**LOC100800241 – COP9 signalosome complex subunit 3 in Glycine max**

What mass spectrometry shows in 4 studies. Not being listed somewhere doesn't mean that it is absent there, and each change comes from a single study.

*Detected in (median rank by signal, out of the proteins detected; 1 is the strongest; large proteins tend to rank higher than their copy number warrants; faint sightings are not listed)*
* root: no. 1700 of 5500 (1 study)
* alternative protein food: no. 2100 of 4300 (1 study)
* seed: no. 2300 of 3500 (1 study)
* leaf: no. 3700 of 7200 (1 study)